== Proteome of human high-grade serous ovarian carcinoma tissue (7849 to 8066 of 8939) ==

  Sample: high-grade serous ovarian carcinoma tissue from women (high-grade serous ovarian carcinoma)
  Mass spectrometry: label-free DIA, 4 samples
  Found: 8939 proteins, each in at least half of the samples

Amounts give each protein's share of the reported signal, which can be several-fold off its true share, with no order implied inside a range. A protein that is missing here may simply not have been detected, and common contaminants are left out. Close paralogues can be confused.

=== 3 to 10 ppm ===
  ABCC5 [O15440]
  ADGRA2 [Q96PE1]
  ADRA2A [P08913]
  ALKBH3 [Q96Q83]
  AMBRA1 [Q9C0C7]
  AMPH [P49418]
  APBB1 [O00213]
  APOBEC3F [Q8IUX4]
  ARHGAP21 [Q5T5U3]
  ARHGAP32 [A7KAX9]
  ARHGEF10L [Q9HCE6]
  ARHGEF37 [A1IGU5]
  ASPA [P45381]
  ASXL2 [Q76L83]
  ATG4A [Q8WYN0]
  BANP [Q8N9N5]
  BCL3 [P20749]
  C2CD2 [Q9Y426]
  CA8 [P35219]
  CASP9 [P55211]
  CENATAC [Q86UT8]
  CERCAM [Q5T4B2]
  CFAP300 [Q9BRQ4]
  CKAP2 [Q8WWK9]
  CLDN6 [P56747]
  CLEC16A [Q2KHT3]
  CNTNAP1 [P78357]
  COIL [P38432]
  CRACD [Q6ZU35]
  CSNK1G3 [Q9Y6M4]
  CTTNBP2 [Q8WZ74]
  DAAM2 [Q86T65]
  DCLK2 [Q8N568]
  DHX32 [Q7L7V1]
  DUSP11 [O75319]
  DYNC2I2 [Q96EX3]
  EFCAB7 [A8K855]
  ELL [P55199]
  EMSY [Q7Z589]
  FAM171A1 [Q5VUB5]
  FAM20C [Q8IXL6]
  FAR1 [Q8WVX9]
  FBXO11 [Q86XK2]
  FBXO45 [P0C2W1]
  FBXW2 [Q9UKT8]
  FCN2 [Q15485]
  FGFR1 [P11362]
  FLRT2 [O43155]
  FLRT3 [Q9NZU0]
  FLT1 [P17948]
  FNDC1 [Q4ZHG4]
  GALNT5 [Q7Z7M9]
  GDPGP1 [Q6ZNW5]
  GFPT2 [O94808]
  GLYAT [Q6IB77]
  GSE1 [Q14687]
  GZMK [P49863]
  HMGXB4 [Q9UGU5]
  HPSE [Q9Y251]
  ICE1 [Q9Y2F5]
  ITIH5 [Q86UX2]
  JAM2 [P57087]
  JMJD1C [Q15652]
  JUN [P05412]
  KAT2A [Q92830]
  KCTD5 [Q9NXV2]
  KLC3 [Q6P597]
  KLK8 [O60259]
  KRIT1 [O00522]
  LENG1 [Q96BZ8]
  LRRC14 [Q15048]
  MAP3K6 [O95382]
  MAPK8IP3 [Q9UPT6]
  MAPKAPK5 [Q8IW41]
  MBIP [Q9NS73]
  MED19 [A0JLT2]
  MED26 [O95402]
  MGAT5 [Q09328]
  MIB1 [Q86YT6]
  MICAL2 [O94851]
  MINDY1 [Q8N5J2]
  MRTFA [Q969V6]
  MSL2 [Q9HCI7]
  MVB12B [Q9H7P6]
  NCOA2 [Q15596]
  NDUFAF5 [Q5TEU4]
  NECTIN3 [Q9NQS3]
  NEDD9 [Q14511]
  NEFM [P07197]
  NEMP1 [O14524]
  NEU3 [Q9UQ49]
  NLGN4X [Q8N0W4]
  NPRL2 [Q8WTW4]
  NSMCE4A [Q9NXX6]
  NTM [Q9P121]
  PABIR1 [Q96E09]
  PANK1 [Q8TE04]
  PCGF6 [Q9BYE7]
  PCK1 [P35558]
  PFKFB3 [Q16875]
  PLAUR [Q03405]
  PLCB4 [Q15147]
  PPTC7 [Q8NI37]
  PRG4 [Q92954]
  PRKCB [P05771]
  PRPH [P41219]
  PTP4A3 [O75365]
  PTPN18 [Q99952]
  PTTG1 [O95997]
  RASSF1 [Q9NS23]
  RBM4B [Q9BQ04]
  RFXANK [O14593]
  RHBDF1 [Q96CC6]
  RMI2 [Q96E14]
  RYBP [Q8N488]
  S1PR2 [O95136]
  SASH1 [O94885]
  SIAH1 [Q8IUQ4]
  SIPA1L3 [O60292]
  SLC16A7 [O60669]
  SLCO2B1 [O94956]
  SLFN13 [Q68D06]
  SMG7 [Q92540]
  SMOC1 [Q9H4F8]
  SNX14 [Q9Y5W7]
  ST3GAL6 [Q9Y274]
  ST7 [Q9NRC1]
  STK11 [Q15831]
  STRADA [Q7RTN6]
  SYT11 [Q9BT88]
  TGFBR1 [P36897]
  TRAF3 [Q13114]
  TRIM11 [Q96F44]
  TSC22D2 [O75157]
  UMAD1 [C9J7I0]
  VPS13B [Q7Z7G8]
  WRAP53 [Q9BUR4]
  XPA [P23025]
  XYLT2 [Q9H1B5]
  ZBTB40 [Q9NUA8]
  ZNF217 [O75362]

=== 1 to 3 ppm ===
  ACSM3 [Q53FZ2]
  ADAMTSL4 [Q6UY14]
  ADGRG2 [Q8IZP9]
  AFF1 [P51825]
  AMN1 [Q8IY45]
  ANKRD52 [Q8NB46]
  B4GALT4 [O60513]
  BBS1 [Q8NFJ9]
  C14orf119 [Q9NWQ9]
  CACNA2D2 [Q9NY47]
  CCDC28A [Q8IWP9]
  CCL18 [P55774]
  CCND1 [P24385]
  CD180 [Q99467]
  CD302 [Q8IX05]
  CDA [P32320]
  COBL [O75128]
  COL8A1 [P27658]
  COMP [P49747]
  CPTP [Q5TA50]
  CSF1 [P09603]
  DENND3 [A2RUS2]
  DIS3L [Q8TF46]
  DPT [Q07507]
  EPN3 [Q9H201]
  EPX [P11678]
  EXOC3L2 [Q2M3D2]
  FAM241B [Q96D05]
  FKBP1B [P68106]
  IDS [P22304]
  IFNGR1 [P15260]
  IGHV1-8 [P0DP01]
  IGLV3-25 [P01717]
  KLF3 [P57682]
  LILRB2 [Q8N423]
  LIN37 [Q96GY3]
  MAGED4 [Q96JG8]
  MED31 [Q9Y3C7]
  MET [P08581]
  MGP [P08493]
  MIB2 [Q96AX9]
  MINDY2 [Q8NBR6]
  MKRN1 [Q9UHC7]
  NUDT6 [P53370]
  P3H2 [Q8IVL5]
  PDE2A [O00408]
  PKD2 [Q13563]
  PPP2R5B [Q15173]
  PRRX1 [P54821]
  PSD4 [Q8NDX1]
  RASSF7 [Q02833]
  RBBP8 [Q99708]
  RETN [Q9HD89]
  RIT1 [Q92963]
  RNASEL [Q05823]
  RNF34 [Q969K3]
  RPL22L1 [Q6P5R6]
  RSAD2 [Q8WXG1]
  RUNDC1 [Q96C34]
  SEL1L3 [Q68CR1]
  SLC14A1 [Q13336]
  SLC22A3 [O75751]
  SLC25A44 [Q96H78]
  SPINDOC [Q9BUA3]
  TBC1D7 [Q9P0N9]
  TLCD3A [Q8TBR7]
  TMEM219 [Q86XT9]
  TNFSF13 [O75888]
  TOP3A [Q13472]
  TTL [Q8NG68]
  UNC13B [O14795]
  USP33 [Q8TEY7]
  USP36 [Q9P275]
  ZBTB14 [O43829]
  ZCCHC17 [Q9NP64]
  ZNF652 [Q9Y2D9]
  ZNHIT3 [Q15649]